## pyrH – Uridylate kinase in Rhizobium favelukesii

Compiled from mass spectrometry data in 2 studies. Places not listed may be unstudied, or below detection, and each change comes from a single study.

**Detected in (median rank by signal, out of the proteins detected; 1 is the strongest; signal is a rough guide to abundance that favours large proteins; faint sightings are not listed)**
* cultured cells; rank 390 of 3300 (1 study)

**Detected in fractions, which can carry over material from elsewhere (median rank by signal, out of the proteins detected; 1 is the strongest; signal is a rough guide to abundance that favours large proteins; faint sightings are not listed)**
* cultured cells, membranes; rank 470 of 2800 (1 study)
* cultured cells, cytosol; rank 410 of 1800 (1 study)